26S proteasome regulatory subunit 7 (PSMC2), Bos taurus

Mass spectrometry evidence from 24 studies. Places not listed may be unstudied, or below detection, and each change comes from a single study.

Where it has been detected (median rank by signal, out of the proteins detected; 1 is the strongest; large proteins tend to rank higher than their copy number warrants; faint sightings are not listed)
arcuate nucleus  no. 240 of 4300 (1 study)
MDBK cells  no. 260 of 3100 (1 study)
MDBK cells (Bos taurus with Caprine alphaherpesvirus 1)  no. 280 of 3100 (1 study)
granulosa cells  no. 330 of 4100 (1 study)
kidney  no. 420 of 5200 (1 study)
blastocyst  no. 320 of 2200 (2 studies, 250 to 400)
rumen epithelium  no. 400 of 3000 (1 study)
8-12 cell embryo  no. 300 of 1600 (1 study)
anterior pituitary  no. 460 of 3800 (1 study)
submandibular gland  no. 500 of 3100 (1 study)
testis  no. 630 of 4400 (1 study)
4-6 cell embryo  no. 380 of 1600 (1 study)
soft palate epithelial cells (Bos taurus with Foot-and-mouth disease virus)  no. 470 of 2400 (1 study)
embryo  no. 510 of 1700 (1 study)
myoblasts  no. 880 of 4800 (1 study)
corpus luteum  no. 550 of 1700 (1 study)
endometrial epithelial cells  no. 580 of 1700 (1 study)
peripheral blood lymphocytes  no. 720 of 1900 (1 study)
cumulus cells  no. 800 of 2100 (1 study)
milk somatic cells  no. 720 of 1500 (1 study)
oocytes  no. 540 of 840 (1 study)
sperm  no. 1100 of 1700 (3 studies, 840 to 1300)

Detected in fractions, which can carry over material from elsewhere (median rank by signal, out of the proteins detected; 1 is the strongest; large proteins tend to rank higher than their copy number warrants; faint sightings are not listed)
lens cortex, insoluble fraction  no. 350 of 1200 (1 study)
seminal plasma, extracellular vesicles  no. 430 of 1800 (1 study)

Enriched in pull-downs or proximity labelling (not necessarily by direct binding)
MCP21 (anti-alpha2) pull-down vs OX8 control antibody pull-down [immunoprecipitates from bovine testis]: 4.6× (n=4)
anti-alpha4s pull-down vs OX8 control antibody pull-down [immunoprecipitates from bovine testis]: 3× (n=4)